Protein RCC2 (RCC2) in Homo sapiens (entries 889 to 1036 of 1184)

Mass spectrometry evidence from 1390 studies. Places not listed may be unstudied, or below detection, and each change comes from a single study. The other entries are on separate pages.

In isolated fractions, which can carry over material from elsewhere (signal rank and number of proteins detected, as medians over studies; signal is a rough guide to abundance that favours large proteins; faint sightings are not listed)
RS4;11 cells, cell surface — rank 500 of 2600 (1 study)
HAP1 cells, mitochondria — rank 520 of 2700 (1 study)
HEK293 cells, mitochondria — rank 740 of 5600 (4 studies, 590 to 960)
MOLM-13 cells, mitochondria — rank 460 of 2100 (1 study)
PANC-1 cells, culture medium — rank 460 of 2000 (2 studies, 350 to 580)
HEK293T cells, extracellular vesicles — rank 480 of 2100 (2 studies, 470 to 490)
MIA PaCa-2 cells, culture medium — rank 530 of 2600 (2 studies, 520 to 530)
pancreatic cancer cell lines, cell surface — rank 620 of 3600 (1 study)
SW480 cells, extracellular vesicles — rank 470 of 2000 (1 study)
HEK293 cells, Sarkosyl-soluble fraction — rank 610 of 3300 (1 study)
AGS cells, extracellular vesicles — rank 400 of 1400 (1 study)
primary NK cells, extracellular vesicles — rank 450 of 1700 (1 study)
HUVEC, culture medium — rank 610 of 3100 (1 study)
MDA-MB-231 cells, culture medium — rank 590 of 2800 (2 studies, 390 to 790)
LoVo cells, extracellular vesicles — rank 490 of 2000 (1 study)
iPSC-derived cortical neurons, insoluble fraction — rank 650 of 3200 (1 study)
HIPEC cells, extracellular vesicles — rank 540 of 2200 (1 study)
LNCaP cells, extracellular vesicles — rank 720 of 3800 (1 study)
MCF7 cells, membrane and organelle fraction — rank 500 of 1800 (1 study)
HUVEC, extracellular matrix deposit — rank 480 of 1700 (1 study)
BV-173 cells, cell surface — rank 590 of 2500 (1 study)
RKO cells, culture medium — rank 560 of 2200 (1 study)
neuroblastoma xenograft, plasma membrane — rank 830 of 4500 (1 study)
glioblastoma cells, mitochondria-associated membranes — rank 1100 of 7500 (1 study)
KE-37 cells, centrosomes — rank 690 of 3000 (1 study)
MDA-MB-231 cells, sheddome supernatant — rank 570 of 2100 (1 study)
MIHA cells, extracellular vesicles — rank 530 of 1800 (1 study)
HCT116 cells, membranes — rank 700 of 3100 (2 studies, 550 to 860)
16HBE14o- cells, microvesicles — rank 790 of 3800 (1 study)
engineered vascular tissue, ECM-enriched extract (guanidine) — rank 1100 of 7800 (1 study)
iPSC-derived cardiac fibroblast matrix, decellularized extracellular matrix — rank 1000 of 5700 (1 study)
WI-26 fibroblasts, culture medium — rank 590 of 2000 (1 study)
fetal cortex cerebroids, cellular CHAPS-soluble fraction — rank 700 of 2700 (1 study)
PC-3 cells, extracellular vesicles — rank 810 of 3600 (1 study)
NCI-H358 cells in decellularized lung scaffold, extracellular matrix extract (Homo sapiens with Rattus norvegicus) — rank 750 of 3000 (1 study)
SiHa cells, cytoplasm — rank 640 of 2200 (1 study)
colorectal cancer organoids, culture medium — rank 850 of 3700 (1 study)
SEM cells, cell surface — rank 690 of 2400 (1 study)
BEL-1 cells, cell surface — rank 680 of 2300 (1 study)
RPMI 8226 cells, cell surface — rank 770 of 2900 (2 studies, 660 to 880)
plasma cells, cell surface — rank 880 of 3500 (1 study)
IMR-90 cells, soluble fraction — rank 1300 of 7100 (1 study)
K562 cells, lysosomal insoluble fraction — rank 940 of 3600 (1 study)
induced pluripotent stem cells, mitochondria-enriched membranes — rank 900 of 3300 (1 study)
HEK293F cells, cytosol — rank 860 of 2900 (1 study)
foreskin fibroblasts, cytoplasm — rank 1300 of 5900 (1 study)
MDA-MB-231 cells, cytosol — rank 1100 of 4200 (1 study)
PC-3 cells, membranes — rank 1300 of 4600 (1 study)
fibroblasts, organelles — rank 1700 of 6700 (1 study)
engineered vascular tissue, soluble extract — rank 2000 of 8100 (1 study)
fibroblasts, organelles (Homo sapiens with Murine respirovirus) — rank 1900 of 6700 (1 study)

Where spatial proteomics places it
nucleus — U2OS cells, NCI-H1568 cells, NCI-H1975 cells, NCI-H2009 cells, CFBE41o- cells

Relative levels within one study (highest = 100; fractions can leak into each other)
haematopoietic and lymphoid cancer cell lines 100, stomach cancer cell lines 56, bone cancer cell lines 54, large intestine cancer cell lines 49, down to biliary tract cancer cell lines 26
PC-3 cells 100, ABC-1 cells 45, RERF-LC-KJ cells 19
HCC70 cells 100, HCC1187 cells 88, MCF7 cells 82, HCC1954 cells 74, down to BT-549 cells 49
HCC2157 cells 100, MDA-MB-453 cells 67, BT-549 cells 58, SUM185PE cells 57, down to MDA-MB-231 cells 51
induced pluripotent stem cells 100, neural progenitor cells 32, cortical neurons 6
Kupffer cells 100, liver sinusoidal endothelial cells 70, hepatic stellate cells 11
induced pluripotent stem cells 100, embryoid bodies 70, foreskin fibroblasts 20
induced pluripotent stem cells 100, HT-29 cells 56, RKO cells 22
embryonic stem cells 100, embryoid bodies 79, foreskin fibroblasts 42
embryonic stem cells 100, embryoid bodies 69, foreskin fibroblasts 39
REH cells cell surface 100, RS4;11 cells cell surface 76, BV-173 cells cell surface 50, SEM cells cell surface 46, down to TOM-1 cells cell surface 20
SET-2 cells 100, U-937 cells 93, Mono-Mac-6 cells 90, OCI-AML5 cells 84, down to ML-2 cells 34
A375 cells 100, RPMI-7951 cells 67, SH-4 cells 48, SK-MEL-3 cells 40, down to SK-MEL-1 cells 25
KYSE-270 cells 100, SU.86.86 cells 98, COR-L24 cells 71, TT cells 31
MIA PaCa-2 cells 100, PL45 cells 57, Hs 766T cells 49, AsPC-1 cells 40
2102Ep cells 100, embryonic stem cells 87, foreskin fibroblasts 1
lateral ganglionic eminence 100, medial ganglionic eminence 81, striatum 60, dorsal subventricular zone 55, down to cerebellar white matter 34
induced pluripotent stem cells 100, iPSC-derived endothelial cells 21, HUVEC 14
Jurkat cells 100, HEK293T cells 54, CAL-33 cells 53, SK-N-AS cells 47
stromal vascular fraction 100, adipocytes 44, white adipose tissue 38
HEK293T cells 100, HCT116 cells 94, U2OS cells 82, RPE1 cells 48
HuH-6 cells 100, SNU-182 cells 91, Hep3B cells 87, PH5CH hepatocytes 66, down to SNU-387 cells 39
K562 cells 100, LPS141 cells 78, Jurkat cells 74, MCF7 cells 51, down to NCI-H1975 cells 28
H929 cells extracellular vesicles 100, MM.1S cells extracellular vesicles 15, U266 cells extracellular vesicles 4
SW1990 cells 100, MIA PaCa-2 cells 72, HPAC cells 63, PANC-1 cells 34, down to AsPC-1 cells 27
Jurkat cells 100, HEK293 cells 64, MCF7 cells 41, K562 cells 35, down to RKO cells 13
Huh-6 cells 100, SNU-182 cells 91, Hep3B cells 87, PH5CM-LTb1 cells 77, down to SNU-387 cells 38
GIN28 cells 100, GIN8 cells 53, astrocytes 20, GIN31 cells 15
GIN28 cells membranes 100, astrocytes membranes 74, GIN8 cells membranes 53, GIN31 cells membranes 38
A2780 cells 100, IGROV1 cells 97, NIH:OVCAR-3 cells 73, KURAMOCHI cells 72, down to ES-2 cells 26
gastric tumor tissue immune cells 100, gastric tumor tissue 74, gastric tumor stroma 42
fractions of neural stem cells: nucleus 100, whole 31, cytosol 24
fractions of DiFi cells: non-vesicular fraction 100, heavy extracellular vesicles 16
MDA-MB-231 cells mitochondria 100, MCF-12F cells mitochondria 96, T47D cells mitochondria 15
fractions of MDA-MB-231 cells: small extracellular vesicles 100, large extracellular vesicles 44, blebbisomes 28, motile vesicles 21

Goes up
brain tissue from human donors | c9+FTLD-TDP vs healthy control | 1.5-fold (n=10)
brain organoids derived from human induced pluripotent stem cells | prototypic OROV BeAn infection vs mock | 1.6-fold (n=3)
surgically resected breast tissue from patients with triple-negative breast cancer | triple-negative breast tumor vs matched adjacent non-tumor tissue | 1.7-fold (n=9)
human Calu-3 cells | SARS-CoV-2 infection (24 h) vs mock | 1.8-fold (n=3)
colon tissue from colorectal cancer patients | colorectal cancer tumor vs adjacent normal tissue | 1.6-fold (n=45)
colorectal adenocarcinoma tissue of colorectal cancer patients vs colonic mucosa of colorectal cancer patients | colorectal adenocarcinoma vs matched benign colonic mucosa | 1.8-fold (n=15)
esophageal epithelial biopsies from adults | eosinophilic esophagitis vs healthy control | 2.1-fold (n=10)
laser-microdissected epithelial cells from human fallopian tube lesions and high-grade serous carcinoma | invasive carcinoma vs FOXJ1-negative epithelium | 2.1-fold (n=6)
human HEK293 cells | formalin fixation vs fresh-frozen, 120 min heat incubation | 1.9-fold (n=4)
human HEK293 wild-type cells | hypoxia (1% O2, 1 week) vs normoxia (21% O2) | 1.6-fold (n=3)
human HEK293T cells | MG132 vs DMSO in cysteine-free medium | 2.1-fold (n=4)
hepatic progenitor cells (day 9 of differentiation) derived from human embryonic stem cells | HNF4A DNA-binding domain deletion vs wild type, at day 9 | 2.5-fold (n=4)
immature hepatocytes (day 16 of differentiation) derived from human embryonic stem cells | HNF4A DNA-binding domain deletion vs wild type, at day 16 | 1.5-fold (n=4)
human HFFF-TERT fibroblasts, cell-surface glycoprotein enrichment | vaccinia virus infection (18 h) vs mock | 1.7-fold (n=2)
human induced pluripotent stem cells 201B7 vs human dermal fibroblasts HDF1388 in culture | iPSC 201B7 vs parental dermal fibroblasts | 18-fold (n=3)
small extracellular vesicles from the supernatant of human iPSC-derived astrocytes | JC polyomavirus infection (day 14) vs mock infection | 4.3-fold (n=4)
small extracellular vesicles from the supernatant of human iPSC-derived astrocytes | JC polyomavirus infection (day 28) vs mock infection | 10-fold (n=4)
liver tissue from patients with hepatocellular carcinoma | hepatocellular carcinoma tumor vs adjacent non-tumor tissue | 3.1-fold (n=124)
liver tissue of hepatocellular carcinoma patients | hepatocellular carcinoma tumor vs matched adjacent non-tumor tissue | 2.1-fold (n=8)
formalin-fixed paraffin-embedded liver tissue from patients with hepatocellular carcinoma | lymphocyte-rich hepatocellular carcinoma vs adjacent normal tissue | 2.2-fold (n=13)
RIPA-soluble protein fraction of human liver tissue | severe alcohol-related hepatitis vs healthy liver | 2.5-fold (n=11)
early-stage non-small cell lung cancer tumours | squamous cell carcinoma vs adenocarcinoma | 1.3-fold (n=32)
early-stage non-small cell lung cancer tumours | large cell neuroendocrine carcinoma vs adenocarcinoma | 2.2-fold (n=10)
primary non-small cell lung tumours from patients | squamous cell carcinoma vs adenocarcinoma | 2.1-fold (n=24)
formalin-fixed paraffin-embedded pancreas tissue from people | acinar cell carcinoma vs normal | 2-fold (n=9)
formalin-fixed paraffin-embedded pancreas tissue from people | pancreatoblastoma vs normal | 4.6-fold (n=9)
formalin-fixed paraffin-embedded pancreas tissue from people | pancreatic ductal adenocarcinoma vs normal | 2.5-fold (n=9)
formalin-fixed paraffin-embedded pancreas tissue from people | pancreatoblastoma vs acinar cell carcinoma | 2.1-fold (n=10)
human PaTu-8902 pancreatic cancer cells | 5 uM brequinar (7 days) vs DMSO | 1.7-fold (n=3)
laser-microdissected cells from formalin-fixed prostate tissue of a patient with signet ring cell carcinoma | signet ring carcinoma cells vs non-cancerous epithelial cells | 3.7-fold (n=3)
human RKO colorectal cancer cells | miR-195-5p mimic vs negative control mimic | 1.5-fold (n=3)
in vitro differentiated human SGBS adipocytes | rosiglitazone vs DMSO (8 days) | 1.5-fold (n=3)
laser-microdissected grey matter of temporal cortex from human post-mortem brain | semantic dementia vs non-demented controls | 2.1-fold (n=22)
chromatin fraction of human U2OS cells | H2O2 (60 min) vs untreated | 1.6-fold (n=4)

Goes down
human 1BR3-hTERT immortalized fibroblasts | 6 Gy irradiation (48 h) vs untreated, in PBRM1 knockout cells | 1.4-fold (n=2)
human A549 lung adenocarcinoma cells | bleomycin (60 ug/mL, 72 h) vs DMSO control | 1.5-fold (n=5)
extracellular vesicles isolated from human amniotic fluid | term vs second trimester gestation | 2-fold (n=6)
primary B cells isolated from human peripheral blood and cultured | EBV infection (4 days) vs uninfected | 1.4-fold (n=3)
primary B cells isolated from human peripheral blood and cultured | EBV infection (7 days) vs uninfected | 1.6-fold (n=3)
primary B cells isolated from human peripheral blood and cultured | EBV infection (14 days) vs uninfected | 1.8-fold (n=3)
primary B cells isolated from human peripheral blood and cultured | EBV infection (28 days) vs uninfected | 2.1-fold (n=3)
primary human brain microvascular endothelial cells | paraquat (100 µM, 24 h) vs untreated | 1.8-fold (n=3)
human Caki-1 clear cell renal carcinoma cells | ERRα shRNA knockdown vs control shRNA | 1.8-fold (n=3)
chronically stimulated human primary CD8+ T cells expanded in culture | TWS119 (7 µmol/L) vs DMSO | 2.8-fold (n=3)
brain microvessels isolated from post-mortem human cortex | development group (neonates and infants) vs children and adults | 23-fold (n=10)
human cerebral organoids derived from stem cells | day 25 vs day 0 of differentiation | 1.4-fold (n=4)
human cerebral organoids derived from stem cells | day 43 vs day 0 of differentiation | 1.4-fold (n=4)
human cerebral organoids derived from stem cells | day 70 vs day 0 of differentiation | 2-fold (n=4)
human cerebral organoids derived from stem cells | day 120 vs day 0 of differentiation | 2.2-fold (n=4)
differentiated epithelial cells of human colon organoids grown in vitro vs stem cells of human colon organoids grown in vitro | differentiated cells vs stem cells | 1.9-fold (n=3)
cortical neurons differentiated from human induced pluripotent stem cells vs neural progenitor cells differentiated from human induced pluripotent stem cells | neurons vs neural progenitor cells | 4-fold (n=6)
10-week cortical organoids differentiated from human induced pluripotent stem cells vs human induced pluripotent stem cells (UCLiOO017-A-1 line) | cortical organoids (IDMA medium) vs undifferentiated iPSCs | 10-fold (n=3)
10-week cortical organoids differentiated from human induced pluripotent stem cells vs human induced pluripotent stem cells (UCLiOO017-A-1 line) | cortical organoids (BrainPhys medium) vs undifferentiated iPSCs | 13-fold (n=3)
cultured human cells | STM METTL3 inhibitor vs DMSO | 1.6-fold (n=4)
normal human dermal fibroblasts cultured in vitro | conversion into adipocyte-like cells vs non-converted fibroblasts | 2.6-fold (n=6)
human neocortex-derived neuroepithelial stem cell cultures | 30 days of differentiation vs undifferentiated stem cells | 1.9-fold (n=3)
human neocortex-derived neuroepithelial stem cell cultures | 60 days of differentiation vs undifferentiated stem cells | 2.7-fold (n=3)
human neocortex-derived neuroepithelial stem cell cultures | 90 days of differentiation vs undifferentiated stem cells | 4.9-fold (n=3)
human neocortex-derived neuroepithelial stem cell cultures | 120 days of differentiation vs undifferentiated stem cells | 3.6-fold (n=2)
adipocytes differentiated in culture from stromal vascular fraction cells of human subcutaneous adipose tissue | rosiglitazone vs solvent control | 1.6-fold (n=7)
embryoid bodies differentiated from human hi12 iPSCs vs human hi12 induced pluripotent stem cells | embryoid bodies vs iPSCs | 1.5-fold (n=3)